# Arabidopsis thaliana At4g29670 (Thioredoxin-like 2-2, chloroplastic)

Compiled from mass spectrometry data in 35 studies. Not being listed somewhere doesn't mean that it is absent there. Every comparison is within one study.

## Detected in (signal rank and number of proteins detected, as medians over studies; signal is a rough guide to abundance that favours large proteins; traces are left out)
• rosette: #1200 of 3800 (3 studies, 1000 to 1900)
• leaf: #1300 of 2900 (8 studies, middle half 990 to 1600)
• whole plant: #1700 of 4600 (5 studies, 1000 to 2500)
• seedling: #2000 of 4700 (11 studies, middle half 1800 to 2200)
• leaf epidermis (Arabidopsis thaliana with Fusarium graminearum): #1800 of 3600 (1 study)
• cell suspension culture: #2400 of 4800 (1 study)
• shoot: #2300 of 4100 (4 studies, 1500 to 4200)

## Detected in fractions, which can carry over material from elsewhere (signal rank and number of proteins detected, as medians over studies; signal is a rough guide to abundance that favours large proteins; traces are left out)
• chloroplasts: #1000 of 3700 (1 study)

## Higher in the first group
• 8 h high light vs normal light — leaves of 5-week-old Arabidopsis thaliana Col-0 plants — 5.1-fold (n=4)
• 24 h white light vs 0 h (etiolated) — whole seedlings of Arabidopsis thaliana Col-0 grown 3 days in the dark — 3.1-fold (n=3)
• 72 h white light vs 0 h (etiolated) — whole seedlings of Arabidopsis thaliana Col-0 grown 3 days in the dark — 6.6-fold (n=3)
• 96 h white light vs 0 h (etiolated) — whole seedlings of Arabidopsis thaliana Col-0 grown 3 days in the dark — 6.3-fold (n=3)
• light-grown vs dark-grown — Arabidopsis thaliana cell suspension cultures — 1.8-fold (n=4)

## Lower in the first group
• pNHP1 line vs wild type — leaves of 28-day-old Arabidopsis thaliana plants — 1.6-fold (n=3)
• pNHP2 line vs wild type — leaves of 28-day-old Arabidopsis thaliana plants — 1.6-fold (n=3)
• nitrogen starvation vs control with nitrogen — Arabidopsis thaliana Col-0 plants — 2.1-fold (n=4)
• nitrogen starvation vs control with nitrogen, in atg5 knockout — Arabidopsis thaliana plants — 2.4-fold (n=4)
• carbon starvation vs control with carbon, in atg7 knockout — Arabidopsis thaliana plants — 1.7-fold (n=4)
• nitrogen starvation vs control with nitrogen, in atg7 knockout — Arabidopsis thaliana plants — 4.7-fold (n=4)
• nitrogen starvation vs control with nitrogen, in atg8 nine-gene mutant — Arabidopsis thaliana plants — 2.9-fold (n=4)